Ephrin-A1 (EFNA1), Macaca mulatta

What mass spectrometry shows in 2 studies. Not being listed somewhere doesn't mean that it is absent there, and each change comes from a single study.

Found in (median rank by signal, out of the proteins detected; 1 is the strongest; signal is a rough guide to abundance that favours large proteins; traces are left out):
- thyroid gland [no. 690 of 5000 (1 study)]
- pituitary gland [no. 4000 of 7200 (1 study)]
- lung [no. 3900 of 6200 (1 study)]

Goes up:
- albumin-depleted amniotic fluid from pregnant rhesus macaques; gestation day 135 vs day 85: 1.3-fold (n=7)